## Hypsibius exemplaris BV898_06186 Neutral alpha-glucosidase AB

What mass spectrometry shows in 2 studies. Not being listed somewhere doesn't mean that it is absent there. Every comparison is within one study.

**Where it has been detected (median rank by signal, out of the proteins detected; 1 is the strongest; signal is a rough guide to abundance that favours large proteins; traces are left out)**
- whole organism: rank 630 of 2700 (1 study)
- whole body: rank 620 of 2000 (1 study)

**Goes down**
- 500 Gy gamma irradiation with 18 h recovery vs untreated [whole adult Hypsibius exemplaris tardigrades]: 1.7x (n=3)